## RNASET2 Ribonuclease T2, Equus caballus

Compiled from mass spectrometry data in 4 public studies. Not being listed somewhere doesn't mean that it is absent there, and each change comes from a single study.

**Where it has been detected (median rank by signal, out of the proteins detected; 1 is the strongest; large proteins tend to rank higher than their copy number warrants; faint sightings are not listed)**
seminal plasma [no. 240 of 550 (1 study)]
yolk sac fluid [no. 390 of 660 (1 study)]
myofibroblasts [no. 1700 of 3200 (1 study)]
superficial digital flexor tendon [no. 2500 of 4600 (1 study)]
common digital extensor tendon [no. 2400 of 3800 (1 study)]
deep digital flexor tendon [no. 2700 of 3900 (1 study)]